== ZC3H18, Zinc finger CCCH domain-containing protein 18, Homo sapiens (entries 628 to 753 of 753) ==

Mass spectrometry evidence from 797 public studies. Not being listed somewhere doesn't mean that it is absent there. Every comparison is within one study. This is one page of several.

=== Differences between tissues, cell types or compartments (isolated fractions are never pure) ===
* nuclear vs cytoplasmic fraction, mock-infected [Homo sapiens foreskin fibroblasts]: 30× higher (n=3)
* nuclear fraction vs cytoplasmic fraction [Homo sapiens HEK293F cells]: quantified only in nucleus input (n=4)
* microsomes vs cell lysate [human HEK293T cells expressing cleavable epitope-tagged SEC61b]: 1.6× lower (n=3)
* HLE cells vs PH5CH hepatocytes [Homo sapiens]: 1.6× lower (n=3)
* HT-29 cells vs iPSCs [Homo sapiens]: 1.5× higher (n=3)
* KURAMOCHI vs NIHOVCAR3 cells [Homo sapiens]: 1.5× higher (n=6)
* liver sinusoidal endothelial cells vs hepatocytes [Homo sapiens]: 3× higher (n=3)
* nucleus vs whole cell input [human neural stem cells]: 3.1× higher (n=4)
* nucleus vs cytosol [human neural stem cells]: 3.2× higher (n=4)
* RKO cells vs iPSCs [Homo sapiens]: 1.4× higher (n=3)

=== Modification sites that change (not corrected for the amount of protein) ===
* K635 acetylation (Q86VM9): MS-275 (3 µM, 24 h) vs untreated [human HAP1 cells]: 1.4× lower (n=3)
* K635 acetylation (Q86VM9): HDAC3 knockout with catalytically inactive HDAC3 vs wild type [human HAP1 cells]: 1.6× higher (n=3)
* K766 acetylation (Q86VM9): MS-275 (3 µM, 24 h) vs untreated [human HAP1 cells]: 1.4× lower (n=3)
* K766 acetylation (Q86VM9): HDAC3 knockout with catalytically inactive HDAC3 vs wild type [human HAP1 cells]: 1.4× higher (n=3)
* K766 acetylation (Q86VM9): KANSL2 knockout vs wild type [human JJN3 multiple myeloma cells]: 1.3× higher (n=4)
* K814 acetylation (Q86VM9): MS-275 (3 µM, 24 h) vs untreated [human HAP1 cells]: 1.7× lower (n=3)
* K827 acetylation (Q86VM9): HDAC3 knockout with catalytically inactive HDAC3 vs wild type [human HAP1 cells]: 1.7× higher (n=3)
* S110 phosphorylation (Q86VM9): MRTX1257 (24 h) vs DMSO [human NCI-H358 lung cancer cells]: 1.4× higher (n=4)
* S110 phosphorylation (Q86VM9): monkeypox virus infection (24 h) vs mock [human foreskin fibroblast HFF-1 cells]: 2.4× lower (n=5)
* S110 phosphorylation (Q86VM9): LB-100 (4 µM, 12 h) vs untreated [human SW-480 colorectal adenocarcinoma cells]: 4.4× lower (n=4)
* S117 phosphorylation (Q86VM9): LB-100 (4 µM, 12 h) vs untreated [human SW-480 colorectal adenocarcinoma cells]: 1.9× lower (n=4)
* S118 phosphorylation (Q86VM9): MRTX1257 (24 h) vs DMSO [human MIA PaCa-2 pancreatic cancer cells]: 1.6× lower (n=4)
* S118 phosphorylation (Q86VM9): vvDD-IL2 vaccinia virus infection vs mock [human PANC-1 pancreatic carcinoma cells]: 1.8× lower (n=4)
* S118 phosphorylation (Q86VM9): 4 days vs 0 min of differentiation [human pluripotent stem cells differentiating into cerebral organoids]: 2.1× higher (n=4)
* S118 phosphorylation (Q86VM9): 8 days vs 0 min of differentiation [human pluripotent stem cells differentiating into cerebral organoids]: 1.7× higher (n=4)
* S118 phosphorylation (Q86VM9): additional 10% serum (10 min) vs untreated [human SU-DHL-4 cells]: 1.6× higher (n=4)
* S118 phosphorylation (Q86VM9): LB-100 (4 µM, 12 h) vs untreated [human SW-480 colorectal adenocarcinoma cells]: 1.9× lower (n=4)
* S173 phosphorylation (Q86VM9): vvDD-IL2 vaccinia virus infection vs mock [human PANC-1 pancreatic carcinoma cells]: 1.4× higher (n=4)
* S173 phosphorylation (Q86VM9): 4 days vs 0 min of differentiation [human pluripotent stem cells differentiating into cerebral organoids]: 1.4× higher (n=4)
* S173 phosphorylation (Q86VM9): 8 days vs 0 min of differentiation [human pluripotent stem cells differentiating into cerebral organoids]: 1.3× higher (n=4)
* S46 phosphorylation (Q86VM9): activation for 6 h vs unstimulated [human Jurkat T cells]: 2× lower (n=3)
* S46 phosphorylation (Q86VM9): 2 µM rosiglitazone vs solvent control [differentiated human SGBS adipocytes at day 12]: quantified only in rosiglitazone (n=4)
* S46 phosphorylation (Q86VM9): differentiated adipocytes (solvent) vs preadipocytes [differentiated human SGBS adipocytes at day 12 vs human SGBS preadipocytes]: quantified only in preadipocytes (n=4)
* S46 phosphorylation (Q86VM9): 8 days vs 0 min of differentiation [human pluripotent stem cells differentiating into cerebral organoids]: 1.4× higher (n=4)
* S46 phosphorylation (Q86VM9): LB-100 (4 µM, 12 h) vs untreated [human SW-480 colorectal adenocarcinoma cells]: 2× lower (n=4)
* S487 phosphorylation (Q86VM9): cisplatin for 24 h vs untreated, V5-CT45 cells [human OVCAR5 ovarian cancer cells]: quantified only in CT45 cisplatin 24h (n=4)
* S487 phosphorylation (Q86VM9): okadaic acid vs untreated [human retinal pigment epithelial cells]: 1.3× lower (n=3)
* S53 phosphorylation (Q86VM9): cisplatin for 24 h vs untreated, V5 control cells [human OVCAR5 ovarian cancer cells]: quantified only in V5 cisplatin 24h (n=4)
* S53 phosphorylation (Q86VM9): cisplatin for 24 h vs untreated, V5-CT45 cells [human OVCAR5 ovarian cancer cells]: quantified only in CT45 cisplatin 24h (n=4)
* S532 phosphorylation (Q86VM9): CT45 siRNA vs control siRNA, untreated [human 59M ovarian cancer cells]: 1.7× higher (n=4)
* S532 phosphorylation (Q86VM9): Salmonella infection (30 min) vs uninfected [human HCT116 cells]: 1.7× lower (n=3)
* S532 phosphorylation (Q86VM9): Salmonella infection for 2 h vs 30 min [human HCT116 cells]: 1.6× higher (n=3)
* S532 phosphorylation (Q86VM9): monkeypox virus infection (24 h) vs mock [human foreskin fibroblast HFF-1 cells]: 2.2× higher (n=5)
* S532 phosphorylation (Q86VM9): doxycycline-induced KRAS G12D vs vehicle [human iPSC-derived alveolar epithelial type 2 cells carrying doxycycline-inducible KRAS G12D]: 1.5× lower (n=4)
* S532 phosphorylation (Q86VM9): activation for 6 h vs unstimulated [human Jurkat T cells]: 2.2× higher (n=3)
* S532 phosphorylation (Q86VM9): FGF4 (1 h) vs untreated [human MCF-7 breast cancer cells]: 1.9× higher (n=3)
* S532 phosphorylation (Q86VM9): cisplatin for 24 h vs untreated, V5 control cells [human OVCAR5 ovarian cancer cells]: 2.1× higher (n=4)
* S532 phosphorylation (Q86VM9): brigatinib (2.5 µM, 1 h) vs untreated [human OVCAR-8 ovarian cancer cells]: 2.4× lower (n=3)
* S532 phosphorylation (Q86VM9): vvDD-IL2 vaccinia virus infection vs mock [human PANC-1 pancreatic carcinoma cells]: 1.6× higher (n=4)
* S532 phosphorylation (Q86VM9): USP7 inhibitor (2 h) vs untreated [human retinal pigment epithelial cells]: 2.3× lower (n=3)
* S532 phosphorylation (Q86VM9): USP7 inhibitor (4 h) vs untreated [human retinal pigment epithelial cells]: 2.2× lower (n=2)
* S532 phosphorylation (Q86VM9): okadaic acid vs untreated [human retinal pigment epithelial cells]: 1.8× lower (n=3)
* S532 phosphorylation (Q86VM9): DYRK1B-SFB overexpression (doxycycline, 36 h) vs DYRK1B control line [human RPE1 epithelial cells]: 1.4× lower (n=2)
* S532 phosphorylation (Q86VM9): differentiated adipocytes (solvent) vs preadipocytes [differentiated human SGBS adipocytes at day 12 vs human SGBS preadipocytes]: 17× lower (n=4)
* S534 phosphorylation (Q86VM9): CT45 siRNA vs control siRNA, untreated [human 59M ovarian cancer cells]: 1.8× higher (n=4)
* S534 phosphorylation (Q86VM9): monkeypox virus infection (24 h) vs mock [human foreskin fibroblast HFF-1 cells]: 2.1× higher (n=5)
* S534 phosphorylation (Q86VM9): M2a (M-CSF, then IL-4 and IL-13) vs M1 (GM-CSF, then LPS and IFN-γ) [primary human monocyte-derived macrophages differentiated in vitro from blood CD14+ monocytes]: 5× lower (n=4)
* S534 phosphorylation (Q86VM9): cisplatin for 24 h vs untreated, V5-CT45 cells [human OVCAR5 ovarian cancer cells]: 1.8× lower (n=4)
* S534 phosphorylation (Q86VM9): okadaic acid vs untreated [human retinal pigment epithelial cells]: 1.5× lower (n=3)
* S536 phosphorylation (Q86VM9): differentiated adipocytes (solvent) vs preadipocytes [differentiated human SGBS adipocytes at day 12 vs human SGBS preadipocytes]: 92× lower (n=4)
* S59 phosphorylation (Q86VM9): vvDD-IL2 vaccinia virus infection vs mock [human PANC-1 pancreatic carcinoma cells]: 1.3× higher (n=4)
* S591 phosphorylation (Q86VM9): MRTX1257 (24 h) vs DMSO [human MIA PaCa-2 pancreatic cancer cells]: 5.8× higher (n=4)
* S6 phosphorylation (Q86VM9): SCF (8 min) vs untreated [human skin-derived mast cells cultured from skin]: 2.5× higher (n=3)
* S6 phosphorylation (Q86VM9): SCF (30 min) vs untreated [human skin-derived mast cells cultured from skin]: 1.7× higher (n=3)
* S6 phosphorylation (Q86VM9): SCF (8 min) vs untreated [human skin-derived mast cells cultured from foreskin tissue]: 2.5× higher (n=3)
* S6 phosphorylation (Q86VM9): SCF (30 min) vs untreated [human skin-derived mast cells cultured from foreskin tissue]: 1.7× higher (n=3)
* S6 phosphorylation (Q86VM9): 10 µM ALGERNON (72 h) vs untreated [human U251 glioblastoma cells]: 2.1× higher (n=4)
* S67 phosphorylation (Q86VM9): USP7 inhibitor (2 h) vs untreated [human retinal pigment epithelial cells]: 1.7× lower (n=3)
* S67 phosphorylation (Q86VM9): USP7 inhibitor (4 h) vs untreated [human retinal pigment epithelial cells]: 1.8× lower (n=2)
* S67 phosphorylation (Q86VM9): okadaic acid vs untreated [human retinal pigment epithelial cells]: 1.6× lower (n=3)
* S67 and/or S74 phosphorylation (Q86VM9): LB-100 (4 µM, 12 h) vs untreated [human SW-480 colorectal adenocarcinoma cells]: 1.8× lower (n=4)
* S685 phosphorylation (Q86VM9): vvDD-IL2 vaccinia virus infection vs mock [human PANC-1 pancreatic carcinoma cells]: 2.7× lower (n=4)
* S687 phosphorylation (Q86VM9): 30 min anti-IgM stimulation vs unstimulated, both with DMSO solvent [human BL-2 Burkitt lymphoma cells]: 1.5× lower (n=2)
* S74 phosphorylation (Q86VM9): USP7 inhibitor (2 h) vs untreated [human retinal pigment epithelial cells]: 1.7× lower (n=3)
* S74 phosphorylation (Q86VM9): USP7 inhibitor (4 h) vs untreated [human retinal pigment epithelial cells]: 1.8× lower (n=2)
* S74 phosphorylation (Q86VM9): okadaic acid vs untreated [human retinal pigment epithelial cells]: 1.7× lower (n=3)
* S74 phosphorylation (Q86VM9): DYRK1B-SFB overexpression (doxycycline, 36 h) vs DYRK1B control line [human RPE1 epithelial cells]: 2.3× lower (n=2)
* S74 phosphorylation (Q86VM9): MRTX1257 (72 h) vs DMSO [human SW837 colorectal cancer cells]: 2.3× higher (n=4)
* S774 phosphorylation (Q86VM9): 30 min anti-IgM stimulation vs unstimulated, both with DMSO solvent [human BL-2 Burkitt lymphoma cells]: 1.4× higher (n=2)
* S775 phosphorylation (Q86VM9): MRTX1257 (72 h) vs DMSO [human NCI-H358 lung cancer cells]: 1.5× lower (n=4)
* S775 phosphorylation (Q86VM9): cisplatin for 24 h vs untreated, V5 control cells [human OVCAR5 ovarian cancer cells]: quantified only in V5 untreated (n=4)
* S78 phosphorylation (Q86VM9): activation for 6 h vs unstimulated [human Jurkat T cells]: 1.7× lower (n=3)
* S78 phosphorylation (Q86VM9): cisplatin for 24 h vs untreated, V5 control cells [human OVCAR5 ovarian cancer cells]: 3.4× higher (n=4)
* S78 phosphorylation (Q86VM9): cisplatin for 24 h vs untreated, V5-CT45 cells [human OVCAR5 ovarian cancer cells]: 3.2× higher (n=4)
* S78 phosphorylation (Q86VM9): 4 days vs 0 min of differentiation [human pluripotent stem cells differentiating into cerebral organoids]: 1.7× higher (n=4)
* S78 phosphorylation (Q86VM9): LB-100 (4 µM, 12 h) vs untreated [human SW-480 colorectal adenocarcinoma cells]: 2× lower (n=4)
* S78 phosphorylation (Q86VM9): ionizing irradiation vs untreated, urea lysis [human U2OS osteosarcoma cells]: 2.1× higher (n=3)
* S78 phosphorylation (Q86VM9): ionizing irradiation vs untreated, RNA-Bee lysis [human U2OS osteosarcoma cells]: 2.9× higher (n=3)
* S83 phosphorylation (Q86VM9): hypoxia and glucose deprivation vs normoxia and glucose-replete [human 5637 bladder cancer cells]: 1.5× higher (n=3)
* S83 phosphorylation (Q86VM9): cisplatin for 24 h vs untreated, V5-CT45 cells [human OVCAR5 ovarian cancer cells]: 1.7× higher (n=4)
* S83 phosphorylation (Q86VM9): 4 days vs 0 min of differentiation [human pluripotent stem cells differentiating into cerebral organoids]: 1.4× higher (n=4)
* S83 phosphorylation (Q86VM9): LB-100 (4 µM, 12 h) vs untreated [human SW-480 colorectal adenocarcinoma cells]: 1.6× lower (n=4)
* S842 phosphorylation (Q86VM9): advanced heart failure vs non-failing control [left ventricle myocardium of adult humans]: 1.8× higher (n=8)
* S842 phosphorylation (Q86VM9): activation for 6 h vs unstimulated [human Jurkat T cells]: 2.7× lower (n=3)
* S842 phosphorylation (Q86VM9): okadaic acid vs untreated [human retinal pigment epithelial cells]: 1.3× lower (n=3)
* S852 phosphorylation (Q86VM9): okadaic acid vs untreated [human retinal pigment epithelial cells]: 1.7× lower (n=3)
* S852 phosphorylation (Q86VM9): DYRK1B-SFB overexpression (doxycycline, 36 h) vs DYRK1B control line [human RPE1 epithelial cells]: 1.3× lower (n=2)
* S868 phosphorylation (Q86VM9): okadaic acid vs untreated [human retinal pigment epithelial cells]: 1.4× lower (n=3)
* S868 phosphorylation (Q86VM9): differentiated adipocytes (solvent) vs preadipocytes [differentiated human SGBS adipocytes at day 12 vs human SGBS preadipocytes]: quantified only in preadipocytes (n=4)
* S89 phosphorylation (Q86VM9): 10% serum (10 min) vs untreated [human HaCaT cells]: 5.9× higher (n=4)
* S893 phosphorylation (Q86VM9): CT45 siRNA vs control siRNA, carboplatin [human 59M ovarian cancer cells]: 1.9× lower (n=4)
* S893 phosphorylation (Q86VM9): okadaic acid vs untreated [human retinal pigment epithelial cells]: 1.4× lower (n=3)
* S910 phosphorylation (Q86VM9): 10% serum (10 min) vs untreated [human DLD-1 cells]: 5.3× lower (n=4)
* S94 phosphorylation (Q86VM9): LB-100 (4 µM, 12 h) vs untreated [human SW-480 colorectal adenocarcinoma cells]: 1.7× lower (n=4)
* S95 phosphorylation (Q86VM9): MRTX1257 (24 h) vs DMSO [human NCI-H358 lung cancer cells]: 1.3× higher (n=4)
* T109 phosphorylation (Q86VM9): LB-100 (4 µM, 12 h) vs untreated [human SW-480 colorectal adenocarcinoma cells]: 2.2× lower (n=4)
* T162 phosphorylation (Q86VM9): cisplatin for 24 h vs untreated, V5 control cells [human OVCAR5 ovarian cancer cells]: 12× lower (n=4)
* T162 phosphorylation (Q86VM9): cisplatin for 24 h vs untreated, V5-CT45 cells [human OVCAR5 ovarian cancer cells]: 7.3× lower (n=4)
* T162 phosphorylation (Q86VM9): USP7 inhibitor (2 h) vs untreated [human retinal pigment epithelial cells]: 1.3× lower (n=3)
* T162 phosphorylation (Q86VM9): okadaic acid vs untreated [human retinal pigment epithelial cells]: 1.3× lower (n=3)
* T162 phosphorylation (Q86VM9): 2 µM rosiglitazone vs solvent control [differentiated human SGBS adipocytes at day 12]: 11× lower (n=4)
* T677 phosphorylation (Q86VM9): SCF (8 min) vs untreated [human skin-derived mast cells cultured from skin]: quantified only in SCF 8 min (n=3)
* T677 phosphorylation (Q86VM9): SCF (8 min) vs untreated [human skin-derived mast cells cultured from foreskin tissue]: quantified only in SCF 8 min (n=3)
* T796 phosphorylation (Q86VM9): CT45 siRNA vs control siRNA, untreated [human 59M ovarian cancer cells]: 1.8× higher (n=4)
* T796 phosphorylation (Q86VM9): CT45 siRNA vs control siRNA, carboplatin [human 59M ovarian cancer cells]: 2.6× higher (n=4)
* T796 phosphorylation (Q86VM9): 30 min anti-IgM stimulation vs unstimulated, both with DMSO solvent [human BL-2 Burkitt lymphoma cells]: 1.5× lower (n=2)
* T796 phosphorylation (Q86VM9): MRTX1257 (24 h) vs DMSO [human NCI-H358 lung cancer cells]: 1.4× lower (n=4)
* T796 phosphorylation (Q86VM9): monkeypox virus infection (24 h) vs mock [human foreskin fibroblast HFF-1 cells]: 1.7× lower (n=5)
* T796 phosphorylation (Q86VM9): okadaic acid vs untreated [human retinal pigment epithelial cells]: 1.8× higher (n=3)
* T796 phosphorylation (Q86VM9): DYRK1A(WT)-SFB overexpression vs parental [human RPE-1 retinal pigment epithelial cells]: 2.1× lower (n=4)
* T796 phosphorylation (Q86VM9): kinase-dead DYRK1A(K188R)-SFB vs wild-type DYRK1A-SFB overexpression [human RPE-1 retinal pigment epithelial cells]: 1.7× higher (n=4)
* T851 phosphorylation (Q86VM9): okadaic acid vs untreated [human retinal pigment epithelial cells]: 1.6× lower (n=3)
* T851 phosphorylation (Q86VM9): 10 µM ALGERNON (72 h) vs untreated [human U251 glioblastoma cells]: 120× higher (n=4)
* Y130 phosphorylation (Q86VM9): 30 min anti-IgM stimulation vs unstimulated, both with DMSO solvent [human BL-2 Burkitt lymphoma cells]: 1.7× higher (n=2)
* Y251 tyrosine phosphorylation (Q86VM9): CSK inhibitor (15 min) vs DMSO [human TMD8 B-cell lymphoma cells]: 2× lower (n=3)
* Y251 tyrosine phosphorylation (Q86VM9): CSK inhibitor (120 min) vs DMSO [human TMD8 B-cell lymphoma cells]: 1.8× lower (n=3)